**Gallus gallus ECI2, ACB domain-containing protein**

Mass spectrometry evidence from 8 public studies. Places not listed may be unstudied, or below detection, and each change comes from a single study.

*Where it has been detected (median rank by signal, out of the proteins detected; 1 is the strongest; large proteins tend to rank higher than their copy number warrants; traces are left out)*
liver [rank 300 of 5300 (1 study)]
chondrogenic micromass culture [rank 1500 of 5900 (1 study)]
brain [rank 2000 of 6300 (1 study)]
DT40 cells [rank 1900 of 5100 (2 studies, 1800 to 2000)]
midbrain [rank 2600 of 5800 (1 study)]
bursa of Fabricius (Gallus gallus with Reticuloendotheliosis virus) [rank 2700 of 5600 (1 study)]

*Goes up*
day 15 vs day 1 of chondrogenic culture, in chondrogenic micromass cultures from chicken embryonic limb bud chondroprogenitor cells: 2.1x (n=3)

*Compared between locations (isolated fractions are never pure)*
migrasomes (trypsin) vs cell body, in Gallus gallus embryo cells: 2.4x higher (n=2)